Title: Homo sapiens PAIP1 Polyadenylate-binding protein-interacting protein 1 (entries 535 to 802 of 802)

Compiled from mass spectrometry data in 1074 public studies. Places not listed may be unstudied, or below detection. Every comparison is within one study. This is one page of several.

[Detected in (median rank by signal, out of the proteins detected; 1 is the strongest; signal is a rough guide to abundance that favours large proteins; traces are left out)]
- mammary xenograft tumor (Homo sapiens with Mus musculus) [no. 3200 of 8100 (1 study)]
- cardiac fibroblasts [no. 2300 of 3900 (1 study)]
- MDA-MB-231-LM2 cells [no. 2700 of 5600 (1 study)]
- carotid atherosclerotic plaque [no. 2400 of 4400 (1 study)]
- myoblasts (Homo sapiens with Zika virus) [no. 2100 of 3300 (1 study)]
- peripheral blood AML blasts [no. 2700 of 5500 (1 study)]
- kidney cortex [no. 2900 of 6200 (1 study)]
- SCC13 cells [no. 2400 of 4400 (1 study)]
- aortic valve [no. 2200 of 3800 (1 study)]
- iPSC-derived endothelial cells [no. 3000 of 6700 (1 study)]
- giant cell tumor of bone cells [no. 3100 of 7000 (1 study)]
- MOLT-4 cells [no. 2800 of 5600 (2 studies, 2600 to 2900)]
- HL-60 cells [no. 2700 of 5500 (4 studies, 1200 to 2900)]
- 451Lu cells [no. 2300 of 4000 (1 study)]
- soleus muscle [no. 2500 of 4700 (2 studies, 1500 to 3600)]
- blood neutrophils [no. 2500 of 4800 (2 studies, 2400 to 2600)]
- vertebra [no. 2800 of 5700 (1 study)]
- olfactory bulb [no. 2100 of 3300 (1 study)]
- circulating osteoprogenitor cells [no. 2000 of 2900 (1 study)]
- SK-N-SH cells (Homo sapiens with Severe acute respiratory syndrome coronavirus 2) [no. 2500 of 4600 (1 study)]
- colon [no. 2500 of 4600 (4 studies, 2500 to 2600)]
- osteosarcoma cells [no. 3100 of 7100 (1 study)]
- colorectal tumor [no. 2900 of 6100 (3 studies, 2100 to 3000)]
- heart [no. 2500 of 4400 (2 studies, 1900 to 3000)]
- brown adipocytes [no. 2100 of 3100 (1 study)]
- Purkinje cells [no. 2200 of 3400 (1 study)]
- UPMM3 cells [no. 2100 of 3200 (1 study)]
- primary hepatocytes [no. 2800 of 5400 (2 studies, 2600 to 2900)]
- osteoblasts [no. 3200 of 7100 (1 study)]
- mitral valve [no. 2000 of 3000 (1 study)]
- Ramos cells [no. 2800 of 5500 (4 studies, 2300 to 4100)]
- TEX cells [no. 3100 of 6800 (1 study)]
- rectal cancer [no. 2400 of 4000 (1 study)]
- pleura [no. 2800 of 5500 (1 study)]
- colon submucosa/wall [no. 2100 of 3000 (1 study)]
- peripheral blood leukemia cells [no. 2800 of 5600 (3 studies, 2700 to 2900)]
- mesangial cells [no. 3100 of 6800 (1 study)]
- head and neck squamous cell carcinoma tumor [no. 3600 of 9200 (1 study)]
- Tig120 fibroblasts [no. 2200 of 3500 (1 study)]
- meninges [no. 2100 of 3100 (1 study)]
- HFF-1 cells [no. 2800 of 5400 (3 studies, 1400 to 2900)]
- Expi293F cells [no. 2200 of 3400 (1 study)]
- hematopoietic stem cells [no. 2300 of 3500 (1 study)]
- pelvis [no. 2800 of 5400 (1 study)]
- bone marrow mesenchymal stem cells [no. 2900 of 5500 (2 studies, 2400 to 3400)]
- CD4+ CAR-T cells [no. 2800 of 5100 (1 study)]
- Burkitt lymphoma tumor [no. 2700 of 4900 (1 study)]
- memory T cells [no. 2900 of 5500 (1 study)]
- 1BR3-hTERT cells [no. 3300 of 7400 (1 study)]
- induced regulatory T cells [no. 2300 of 3500 (1 study)]
- ileum [no. 2300 of 3500 (1 study)]
- SCaBER cells [no. 2900 of 5400 (1 study)]
- SW480 and SW620 cells [no. 2400 of 3700 (1 study)]
- hepatocytes [no. 2500 of 4100 (5 studies, 2000 to 2700)]
- right atrial appendage [no. 2500 of 3900 (1 study)]
- RCC4 cells [no. 3100 of 6300 (1 study)]
- pancreas [no. 3100 of 6300 (2 studies, 2400 to 3800)]
- CA1 region of hippocampus [no. 2900 of 5300 (1 study)]
- naive T cells [no. 2900 of 5400 (1 study)]
- skull [no. 2600 of 4200 (2 studies, 2300 to 2900)]
- ovarian clear cell carcinoma cells [no. 3100 of 6100 (1 study)]
- pheochromocytoma cells [no. 2400 of 3600 (1 study)]
- substantia nigra [no. 2800 of 5000 (2 studies, 2800 to 2900)]
- KYSE-270 cells [no. 3600 of 8300 (1 study)]
- HaCaT cells (Homo sapiens with Human alphaherpesvirus 1) [no. 3000 of 5800 (1 study)]
- Panc 10.05 cells [no. 3000 of 5500 (1 study)]
- DAOY cells [no. 3100 of 5900 (2 studies, 1400 to 4800)]
- HFFF-TERT fibroblasts (Homo sapiens with Human betaherpesvirus 5) [no. 3400 of 7000 (2 studies, 2700 to 4000)]
- KM12 cells [no. 3000 of 5500 (2 studies, 2500 to 3500)]
- SK-N-BE(2)-C cells [no. 2800 of 4700 (1 study)]
- NALM-6 cells [no. 3700 of 8100 (1 study)]
- metastatic pancreatic ductal adenocarcinoma tumor [no. 3400 of 7000 (1 study)]
- SW1463 cells [no. 3800 of 8600 (1 study)]
- HLE-B3 cells [no. 2800 of 4600 (1 study)]
- oral squamous cell carcinoma [no. 2800 of 4600 (1 study)]
- CD4+ T cells [no. 3600 of 7700 (2 studies, 2000 to 5300)]
- HepAD38 cells [no. 2800 of 4400 (1 study)]
- HFF-1 cells (Homo sapiens with Human betaherpesvirus 5) [no. 3000 of 5100 (1 study)]
- HCCLM3 cells [no. 3200 of 5800 (1 study)]
- colon mucosa [no. 2800 of 4600 (2 studies, 2700 to 3000)]
- MD55A3 cells [no. 3700 of 7700 (1 study)]
- adrenal gland [no. 3500 of 6900 (2 studies, 2600 to 4500)]
- fibroblasts (Homo sapiens with Human betaherpesvirus 5) [no. 3500 of 6900 (1 study)]
- exocrine pancreas parenchyma [no. 3200 of 5900 (1 study)]
- SEM cells [no. 3800 of 8100 (1 study)]
- SK-MEL-239 cells [no. 2900 of 4700 (1 study)]
- THP-1 macrophages (Homo sapiens with Vaccinia virus) [no. 3600 of 7200 (1 study)]
- AML blasts [no. 3300 of 5800 (2 studies, 2900 to 3600)]
- MUTZ-3 cells [no. 2800 of 4200 (1 study)]
- bladder cancer cell lines [no. 3000 of 4900 (1 study)]
- fibroblasts (Homo sapiens with human cytomegalovirus) [no. 3500 of 6600 (1 study)]
- HK-2 cells (Homo sapiens with Severe acute respiratory syndrome coronavirus 2) [no. 2900 of 4300 (1 study)]
- pancreatic stroma [no. 3200 of 5300 (1 study)]
- CD34+ bone marrow cells [no. 2800 of 4100 (1 study)]
- Huh7 xenograft tumor (Homo sapiens with Mus musculus) [no. 2900 of 4400 (1 study)]
- JJN-3 cells [no. 4100 of 8400 (1 study)]
- skin tumor [no. 3600 of 6500 (1 study)]
- peripheral blood leukocytes [no. 2800 of 4100 (1 study)]
- high-grade glioma [no. 3000 of 4600 (1 study)]
- SU.86.86 cells [no. 4000 of 7900 (1 study)]
- astrocytes (Homo sapiens with Severe acute respiratory syndrome coronavirus 2) [no. 3300 of 5600 (1 study)]
- right atrium [no. 3300 of 5200 (2 studies, 3000 to 3500)]
- ovarian carcinoma [no. 3000 of 4400 (1 study)]
- T2 cells [no. 3100 of 4700 (1 study)]
- nasal epithelium ALI culture [no. 3000 of 4300 (1 study)]
- Hep3B2.1-7 cells [no. 3700 of 6600 (1 study)]
- HFFF-TERT fibroblasts (Homo sapiens with human cytomegalovirus) [no. 3500 of 5800 (1 study)]
- transplanted colon organoids [no. 3100 of 4700 (1 study)]
- left atrium [no. 3300 of 5300 (1 study)]
- astrocytes (Homo sapiens with Human immunodeficiency virus 1 with Severe acute respiratory syndrome coronavirus 2) [no. 3500 of 5600 (1 study)]
- prefrontal cortex [no. 4400 of 8500 (1 study)]
- renal proximal tubular epithelial cells (Homo sapiens with BK polyomavirus) [no. 4100 of 7500 (1 study)]
- tonsil [no. 3400 of 5000 (1 study)]
- renal proximal tubular epithelial cells [no. 4200 of 7500 (1 study)]
- kidney tubulointerstitium [no. 4100 of 6800 (1 study)]
- CD34+ hematopoietic stem/progenitor cells [no. 4200 of 7000 (1 study)]
- SNU-423 cells [no. 4100 of 6600 (1 study)]
- NCI-H929 cells [no. 4700 of 8500 (1 study)]
- urothelial cells (Homo sapiens with BK polyomavirus) [no. 4500 of 7500 (1 study)]
- urothelial cells [no. 4500 of 7500 (1 study)]
- D283 Med cells [no. 5200 of 9600 (1 study)]
- N/TERT-1 keratinocytes [no. 4500 of 6900 (1 study)]
- SaOS-2 cells [no. 4700 of 7000 (1 study)]

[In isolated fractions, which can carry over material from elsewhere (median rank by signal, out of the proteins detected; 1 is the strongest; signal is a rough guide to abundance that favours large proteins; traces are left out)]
- iPSC-derived motor neurons, synaptosomes [no. 520 of 3300 (1 study)]
- HEK293F cells, cytoplasm [no. 690 of 5700 (1 study)]
- LAPC-4 cells, extracellular vesicles [no. 780 of 5600 (1 study)]
- HEK293 cells, soluble fraction [no. 780 of 4300 (1 study)]
- PC-3 cells, extracellular vesicles [no. 730 of 3600 (1 study)]
- HIPEC cells, extracellular vesicles [no. 640 of 2200 (1 study)]
- HEK293F cells, cytosol [no. 740 of 2900 (1 study)]
- HEK293 cells, cytosol [no. 820 of 3500 (1 study)]
- Jurkat cells, extracellular vesicles [no. 950 of 4600 (1 study)]
- LS1034 cells, culture medium [no. 1100 of 5700 (1 study)]
- colorectal cancer organoids, culture medium [no. 950 of 3700 (1 study)]
- LNCaP cells, extracellular vesicles [no. 1000 of 3800 (1 study)]
- foreskin fibroblasts, cytoplasm [no. 1300 of 5900 (1 study)]
- MDA-MB-231 cells, cytosol [no. 1100 of 4200 (1 study)]
- Huh7 cells, cytoplasm [no. 1400 of 5700 (1 study)]
- naive pluripotent stem cells, chromatin [no. 1600 of 5600 (1 study)]
- fibroblasts, cytosol [no. 1600 of 6100 (1 study)]
- engineered vascular tissue, soluble extract [no. 1900 of 8100 (1 study)]
- fibroblasts, cytosol (Homo sapiens with Murine respirovirus) [no. 1700 of 5900 (1 study)]
- IMR-90 cells, soluble fraction [no. 2000 of 7100 (1 study)]

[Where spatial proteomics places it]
- cytosol [SGBS adipocytes, SGBS preadipocytes, iNeurons]

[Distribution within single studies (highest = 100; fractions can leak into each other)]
- HCC1954 cells 100, HCC1187 cells 76, HCC1937 cells 69, MCF7 cells 69, down to HCC70 cells 48
- OCI-AML3 cells 100, NB4 cells 81, SET-2 cells 80, UT-7 cells 75, down to HL-60 cells 27
- COR-L24 cells 100, TT cells 89, KYSE-270 cells 42, SU.86.86 cells 34
- SK-N-AS cells 100, CAL-33 cells 93, HEK293T cells 59, Jurkat cells 40
- U2OS cells 100, HCT116 cells 84, RPE1 cells 72, HEK293T cells 49
- SNU-182 cells 100, Huh7 cells 41, Hep3B cells 34, HuH-1 cells 25, down to HLE cells 11
- NCI-H2030 cells 100, NCI-H1975 cells 79, LPS141 cells 73, MCF7 cells 67, down to Jurkat cells 24
- HPAC cells 100, AsPC-1 cells 44, MIA PaCa-2 cells 27, Panc 10.05 cells 26, down to SW1990 cells 8
- SNU-182 cells 100, Huh7 cells 41, Hep3B cells 34, PH5CM-LTb1 cells 28, down to HLE cells 11
- fractions of neural stem cells: cytosol 100, whole 95, nucleus 33
- fractions of HEK293T cells: whole 100, microsomes 70, REEP5-positive ER membrane vesicles 25
- fractions of MDA-MB-231 cells: large extracellular vesicles 100, blebbisomes 85, motile vesicles 66, small extracellular vesicles 47

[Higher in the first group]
- primary B cells isolated from human peripheral blood and cultured; EBV infection (7 days) vs uninfected: 1.3× (n=3)
- primary B cells isolated from human peripheral blood and cultured; EBV infection (14 days) vs uninfected: 1.4× (n=3)
- surgically resected breast tissue from patients with triple-negative breast cancer; triple-negative breast tumor vs matched adjacent non-tumor tissue: 1.6× (n=9)
- human BT-549 breast cancer cells vs human MCF-10A breast epithelial cells; BT-549 triple-negative breast cancer cells vs non-tumorigenic MCF-10A cells: 1.7× (n=9)
- human Calu-3 cells; SARS-CoV-2 infection (24 h) vs mock: 1.6× (n=3)
- human cerebral organoids derived from stem cells; day 43 vs day 0 of differentiation: 1.6× (n=4)
- human cerebral organoids derived from stem cells; day 70 vs day 0 of differentiation: 1.8× (n=4)
- human cerebral organoids derived from stem cells; day 120 vs day 0 of differentiation: 1.6× (n=4)
- 10-week cortical organoids differentiated from human induced pluripotent stem cells vs human induced pluripotent stem cells (UCLiOO017-A-1 line); cortical organoids (IDMA medium) vs undifferentiated iPSCs: 3.4× (n=3)
- 10-week cortical organoids differentiated from human induced pluripotent stem cells vs human induced pluripotent stem cells (UCLiOO017-A-1 line); cortical organoids (BrainPhys medium) vs undifferentiated iPSCs: 2.6× (n=3)
- human K029A melanoma cells; chronic BRAF-inhibitor resistant vs parental, both DMSO-treated: 1.4× (n=3)
- lysosomes isolated by Lyso-IP from human K562 CRISPRi cells (total lysosomal extract); ATP6V1E1 knockdown vs non-targeting control: 1.3× (n=3)
- early-stage non-small cell lung cancer tumours; large cell neuroendocrine carcinoma vs adenocarcinoma: 1.5× (n=10)
- monocyte-derived myeloid cells from healthy human blood donors vs monocytes from healthy human blood donors; M1 macrophages vs monocytes: 3× (n=3)
- monocyte-derived myeloid cells from healthy human blood donors vs monocytes from healthy human blood donors; M2 macrophages vs monocytes: 3.6× (n=3)
- soluble nuclear fraction of human MB135 myoblasts with inducible PABPN1 Ala16; doxycycline-induced expanded PABPN1 (Ala16) vs vehicle: 2.8× (n=3)
- human MO3.13 oligodendroglial cell line; PMA vs untreated: 1.5× (n=3)
- formalin-fixed paraffin-embedded pancreas tissue from people; acinar cell carcinoma vs normal: 2× (n=9)
- formalin-fixed paraffin-embedded pancreas tissue from people; pancreatoblastoma vs normal: 2.1× (n=9)
- formalin-fixed paraffin-embedded pancreas tissue from people; pancreatic ductal adenocarcinoma vs normal: 1.6× (n=9)
- human PC3 prostate cancer cells vs human RWPE-1 benign prostate epithelial cells; PC3 prostate cancer cells vs benign RWPE-1 cells, both in MEM: 1.9× (n=3)

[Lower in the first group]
- human 22Rv1 prostate cancer cells; PeS-9 (4 µM, 48 h) vs DMSO vehicle: 1.8× (n=3)
- human A1847 ovarian cancer cells; dBET6-resistant vs parental: 2.2× (n=4)
- human A1847 ovarian cancer cells; thalidomide-degrader-resistant vs parental: 1.7× (n=4)
- human A375 melanoma cells; CR-1-31-B (10 nM, 36 h) vs DMSO: 1.6× (n=4)
- BRAF-inhibitor-resistant human A375R melanoma cells selected with PLX4032; CR-1-31-B (10 nM, 36 h) vs DMSO: 1.7× (n=4)
- primary human brain microvascular endothelial cells; paraquat (100 µM, 24 h) vs untreated: 1.6× (n=3)
- human CHLA-25 Ewing sarcoma cells with doxycycline-inducible EWSR1-ERG shRNA; doxycycline-induced EWSR1-ERG knockdown vs untreated: 1.5× (n=3)
- human neocortex-derived neuroepithelial stem cell cultures; 30 days of differentiation vs undifferentiated stem cells: 1.6× (n=3)
- human neocortex-derived neuroepithelial stem cell cultures; 60 days of differentiation vs undifferentiated stem cells: 1.7× (n=3)
- human neocortex-derived neuroepithelial stem cell cultures; 120 days of differentiation vs undifferentiated stem cells: 2.2× (n=2)
- human EW-3 Ewing sarcoma cells with doxycycline-inducible EWSR1-ERG shRNA; doxycycline-induced EWSR1-ERG knockdown vs untreated: 1.6× (n=3)
- human HCT116 colorectal cancer cells; BRG1 knockout after 8 months vs early time point: 1.3× (n=2)
- human HL-60 acute myeloid leukemia cells; venetoclax-azacitidine resistant subline vs parental: 2.5× (n=4)
- human imBMEP-A immortalized bone marrow erythroid progenitor cells; day 7 vs day 0 of differentiation: 2.9× (n=8)
- H9 human embryonic stem cells differentiating into induced neurons by NGN2 induction; day 12 vs day 0 of neuronal differentiation: 1.3× (n=2)
- human induced pluripotent stem cells differentiated into keratinocytes in culture; passage 0 vs day 17 of differentiation: 1.6× (n=5)
- human KOLF2.1J iPSCs differentiated into neurons in culture; day 7 of neuronal differentiation vs undifferentiated iPSCs: 1.6× (n=5)
- human NGN3-inducible iPSC-derived neurons (NGN3m line) differentiated in culture; day 5 vs day 0 of doxycycline-induced NGN3 differentiation: 2.3× (n=3)
- human NGN3-inducible iPSC-derived neurons (NGN3m line) differentiated in culture; day 5 vs day 3 of doxycycline-induced NGN3 differentiation: 1.6× (n=3)
- human Ff-I01 iPSCs differentiated into hepatocyte-like cells in 2D culture; day 4 of differentiation vs day 0 iPSCs: 1.6× (n=2)
- human Ff-I01 iPSCs differentiated into hepatocyte-like cells in 2D culture; day 7 of differentiation vs day 0 iPSCs: 2.1× (n=3)
- human Ff-I01 iPSCs differentiated into hepatocyte-like cells in 2D culture; day 11 of differentiation vs day 0 iPSCs: 1.6× (n=3)
- human Ff-I01 iPSCs differentiated into hepatocyte-like cells in 2D culture; day 13 of differentiation vs day 0 iPSCs: 1.6× (n=3); this study has 2 more such comparisons
- human K562 cells with SNORD91A gene inactivated; PMA vs untreated, in SNORD91A-inactivated cells: 1.6× (n=4)
- human LN-229 glioblastoma cells stably expressing shRNA; HOTAIRM1 shRNA knockdown vs non-target shRNA: 2.6× (n=4)
- human MCF-7 breast cancer cells FACS-sorted from 3D spheroids; co-culture with neural progenitor cells vs spheroids alone: 1.4× (n=4)
- WHO grade I meningioma tumour tissue from patients; formalin-fixed paraffin-embedded vs fresh frozen preservation: 1.9× (n=8)
- monocyte-derived myeloid cells from healthy human blood donors; CAF-induced MDSC vs immature dendritic cells: 1.5× (n=3)
- human PaTu-8902 pancreatic cancer cells; 5 uM brequinar (24 h) vs DMSO: 1.5× (n=3)
- human PaTu-8902 pancreatic cancer cells; 500 nM brequinar (7 days) vs DMSO: 1.9× (n=3)
- human PaTu-8902 pancreatic cancer cells; 5 uM brequinar (7 days) vs DMSO: 1.6× (n=3)
- human ReNcell neural stem cells differentiated into neurons; day 8 vs day 0 of neuronal induction, 3D culture: 1.4× (n=2)
- human ReNcell neural stem cells differentiated into neurons; day 18 vs day 0 of neuronal induction, 3D culture: 1.5× (n=2)
- human SH-SY5Y neuroblastoma cells; retinoic acid in 10% FBS for 6 days vs undifferentiated: 1.8× (n=3)
- patient-derived SU-DIPGXIII diffuse midline glioma cells; FB23-2 (8 µM, 24 h) vs DMSO: 1.8× (n=3)
- human SW620 colorectal cancer cells; oxaliplatin vs untreated, both with OGT knockdown: 6.4× (n=3)
- undifferentiated human THP-1 monocytic cells; 20 nm ammonium gold nanoparticles (15 µg/mL, 24 h) vs untreated: 1.5× (n=3)
- PMA-differentiated human THP-1 macrophages; MVA infection (12 h) vs mock-infected (12 h): 1.4× (n=2)
- PMA-differentiated human THP-1 macrophages; MVA infection with cytosine arabinoside (12 h) vs mock-infected (12 h): 1.3× (n=2)
- human U937 promonocytic cells; DON vs untreated: 1.3× (n=3)
- tissue-engineered human veins; reconditioning with whole blood vs decellularized: 1.6× (n=15)

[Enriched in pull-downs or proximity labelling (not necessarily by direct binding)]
- immunoprecipitates from human 59M ovarian cancer cells; anti-PP4C vs IgG, control shRNA: quantified only in ctrl PP4C IP (n=3)
- pull-downs from colon adenocarcinoma tumor tissue of a patient; anti-ORF1p pull-down vs mouse IgG pull-down, tumor tissue: quantified only in anti-ORF1p tumor (n=3)
- streptavidin pull-downs of biotinylated proteins from human Flp-In T-REx 293 cells expressing FLAG-TurboID constructs; FLAG-TurboID-UPF1 vs FLAG-TurboID alone, in SMG7 knockout cells: quantified only in UPF1 SMG7 KO (n=3)
- streptavidin pull-downs of biotinylated proteins from human Flp-In T-REx 293 cells expressing FLAG-TurboID constructs; FLAG-TurboID-UPF1 vs FLAG-TurboID alone, in SMG7 knockout cells with SMG5 knockdown: quantified only in UPF1 KO+SMG5 KD (n=3)
- lncRNA RAP-MS pull-downs from human foreskin fibroblasts lytically infected with HCMV Toledo; RNA1.2 sense probe vs antisense probe: quantified only in RNA1.2 sense (n=2)
- lncRNA RAP-MS pull-downs from human foreskin fibroblasts lytically infected with HCMV Toledo; RNA4.9 sense probe vs antisense probe: quantified only in RNA4.9 sense (n=2)
- anti-GFP co-IPs from human HEK293T cells expressing eGFP-tagged proteins; wild-type eGFP-FUS co-IP vs FLAG-eGFP control co-IP: quantified only in WT FUS (n=3)
- anti-GFP co-IPs from human HEK293T cells expressing eGFP-tagged proteins; P525L eGFP-FUS co-IP vs FLAG-eGFP control co-IP: quantified only in P525L FUS (n=3)
- human 293T cells expressing APEX2 alone or APEX2-tagged ER exit site components; APEX2-SEC12 vs APEX2 alone, in parental cells: 2.3× (n=4)
- human 293T cells expressing APEX2 alone or APEX2-tagged ER exit site components; APEX2-SEC23B vs APEX2 alone, in parental cells: 2.5× (n=4)
- human 293T cells expressing APEX2 alone or APEX2-tagged ER exit site components; APEX2-SEC24A vs APEX2 alone, in parental cells: 2.2× (n=4)
- human 293T cells expressing APEX2 alone or APEX2-tagged ER exit site components; APEX2-SEC16A vs APEX2 alone, in TECPR2 mutant cells: 2× (n=4)
- streptavidin pull-downs of biotinylated proteins from human HEK293T cells; APEX2-HspB2 with equimolar HspB3 vs APEX2-NLS control: 3.5× (n=2)
- anti-FLAG pull-downs from human HEK293T cells; full-length PAIP1-FLAG pull-down vs eDHFR-FLAG control: 73× (n=3)
- anti-FLAG pull-downs from human HEK293T cells; PAIP1 N-terminal proteoform-FLAG pull-down vs eDHFR-FLAG control: 19× (n=3)
- streptavidin bead pull-downs from lysate of human INA-6 myeloma cells; probe BG137 pull-down vs control beads: quantified only in probe BG137 (n=3)
- pull-downs from liver metastasis tumor tissue of a patient with rectal adenocarcinoma; anti-ORF1p pull-down vs mouse IgG pull-down, tumor tissue: quantified only in anti-ORF1p tumor (n=3)
- XO44 probe pull-downs from human MV4-11 cells; 1 µM XO44 probe vs no probe (DMSO only): quantified only in Probe only (n=2)
- immunoprecipitates from oocyte-like cells differentiated from human H9 embryonic stem cells with BMP4 and BOLL overexpression; anti-BOLL pull-down vs IgG control pull-down: quantified only in anti-BOLL (n=2)
- streptavidin pull-downs from human SH-SY5Y cells stably expressing myc-APEX2-CCNF; APEX2-CCNF biotinylation with biotin-phenol vs without biotin-phenol: 2.5× (n=3)
- biotin-azide Neutravidin pull-downs of photo-crosslinked probe-labelled proteins from human SJSA-1 cells; OP-1 probe (10 µM) vs null probe (20 µM): quantified only in OP-1 probe (n=4)
- anti-FLAG pull-downs from human SW620 colon cancer cells; Flag-Tet2CD pull-down vs empty vector pull-down: quantified only in SW620 Tet2CD (n=3, technical repeats)
- nucleic acid affinity pull-downs from lysates of human THP-1 cells; poly(A:U) vs poly(U): quantified only in poly(A:U) (n=4)
- nucleic acid affinity pull-downs from lysates of human THP-1 cells; 5' cap0 dsRNA vs 5' hydroxyl dsRNA: quantified only in dsRNA-CAP0 (n=4)
- streptavidin pull-downs of APEX-biotinylated proteins from tetracycline-induced human U2OS cells under sodium arsenate stress; G3BP1-APEX vs NES-APEX pull-down, both with QUMA-1 and arsenate stress: 2.3× (n=4)
- immunoprecipitates from human U2OS cells; MCL1 pull-down vs control IgG, in control siRNA cells: 3.4× (n=3)
- immunoprecipitates from human U2OS cells; MCL1 pull-down vs control IgG, in HUWE1 siRNA cells: 3.3× (n=3)

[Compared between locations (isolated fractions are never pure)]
- Homo sapiens; embryonal carcinoma cells vs foreskin fibroblasts: 1.6× lower (n=3)
- Homo sapiens; primary adipocytes vs stromal vascular fraction: 1.7× higher (n=7)
- extracellular vesicles isolated by density gradient from postmortem brain tissue of individuals with Alzheimer's disease; density fraction 4 (endo-lysosomal-enriched EVs) vs fraction 1 (plasma membrane-enriched EVs): 1.5× lower (n=8)
- Homo sapiens CD4+ T cells; nucleus vs cytosol, resting cells: 4.1× lower (n=3)
- Homo sapiens CD4+ T cells; membrane/organelle fraction vs cytosol, resting cells: 2.8× lower (n=3)
- cortical brain tissue of healthy adult humans; isolated cerebral vessels vs bulk cortical tissue: 3.9× lower (n=4)
- conditioned medium of human DiFi colorectal cancer cells; supermeres vs extracellular vesicle pellet, 2D culture: quantified only in Supermere 2D (n=3)
- Homo sapiens foreskin fibroblasts; nuclear vs cytoplasmic fraction, mock-infected: 4.8× lower (n=3)
- Homo sapiens HEK293F cells; nuclear fraction vs cytoplasmic fraction: 4.1× lower (n=4)
- human HEK293T cells expressing cleavable epitope-tagged REEP5; microsomes vs cell lysate: 1.5× lower (n=3)
- Homo sapiens; HepG2 cells vs PH5CH hepatocytes: 1.9× lower (n=3)
- Homo sapiens; HLE cells vs PH5CH hepatocytes: 2× lower (n=3)
- Homo sapiens; HT-29 cells vs iPSCs: 1.4× lower (n=3)
- extracellular vesicles from conditioned medium of human Jurkat cells; 100,000 g pellet vs 10,000 g pellet: 1.6× higher (n=3)
- Homo sapiens; KURAMOCHI vs CAOV3 cells: 1.6× higher (n=6)
- human neural stem cells; nucleus vs whole cell input: 2.7× lower (n=4)
- human neural stem cells; nucleus vs cytosol: 2.9× lower (n=4)
- Homo sapiens; hSYN1::dTomato+ neurons vs SOX2::EGFP+ progenitors at day 40: 1.6× lower (n=3)
- Homo sapiens skeletal muscle; type II vs type I fibers, before training: 1.6× higher (n=12)

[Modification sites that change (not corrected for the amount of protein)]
- S109 phosphorylation (Q9H074): human PANC-1 pancreatic carcinoma cells; vvDD-IL2 vaccinia virus infection vs mock: 1.6× higher (n=4)
- S77 phosphorylation (Q9H074): human 5637 bladder cancer cells; hypoxia and glucose deprivation vs normoxia and glucose-replete: 1.7× lower (n=3)
- S77 phosphorylation (Q9H074): human MIA PaCa-2 pancreatic cancer cells; MRTX1257 (24 h) vs DMSO: 1.6× lower (n=4)
- S77 phosphorylation (Q9H074): human SU-DHL-4 cells; additional 10% serum (10 min) vs untreated: 21× lower (n=4)